== mt-nd5 (NADH-ubiquinone oxidoreductase chain 5), Danio rerio ==

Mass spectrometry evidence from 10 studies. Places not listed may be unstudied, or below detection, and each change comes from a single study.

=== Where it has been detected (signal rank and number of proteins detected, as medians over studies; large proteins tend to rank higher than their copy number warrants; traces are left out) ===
  brain	#270 of 800 (1 study)
  retina	#490 of 1300 (1 study)
  heart atrium	#480 of 830 (1 study)
  ventricle	#1400 of 5000 (1 study)
  atrium	#1600 of 5300 (1 study)
  larva	#1900 of 6000 (1 study)
  larval trunk	#1900 of 5700 (1 study)
  liver	#1900 of 5200 (1 study)
  embryo	#2600 of 7700 (1 study)
  PAC2 cells	#3200 of 6400 (1 study)

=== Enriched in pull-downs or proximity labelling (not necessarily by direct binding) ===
  ventricles of adult zebrafish hearts; fully decellularized vs native whole ventricles: quantified only in fully decellularized (n=3)
  ventricles of adult zebrafish hearts; half-decellularized vs native whole ventricles: quantified only in half decellularized (n=3)